# Vitis vinifera VIT_15s0048g00900 – Proteasome subunit beta type

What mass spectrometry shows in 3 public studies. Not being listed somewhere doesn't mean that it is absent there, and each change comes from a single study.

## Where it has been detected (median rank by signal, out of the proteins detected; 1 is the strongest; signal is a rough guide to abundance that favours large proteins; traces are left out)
• berry mesocarp; no. 140 of 1400 (1 study)
• leaf petiole (Vitis vinifera with Grapevine red blotch virus); no. 580 of 4000 (1 study)
• berry skin; no. 300 of 1000 (1 study)
• berry skin (Vitis vinifera with Vitis berlandieri with Vitis riparia); no. 340 of 1000 (1 study)
• leaf petiole; no. 700 of 3900 (1 study)
• young leaf (Vitis vinifera with Grapevine red blotch virus); no. 560 of 2400 (1 study)
• young leaf; no. 620 of 2400 (1 study)
• berry skin (Vitis vinifera with Vitis labrusca); no. 390 of 820 (1 study)
• leaf; no. 880 of 2900 (1 study)
• leaf (Vitis vinifera with Grapevine red blotch virus); no. 920 of 3000 (1 study)

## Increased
• post-veraison vs pre-veraison — berry mesocarp of Niagara Rosada grapevine — 1.6-fold (n=3)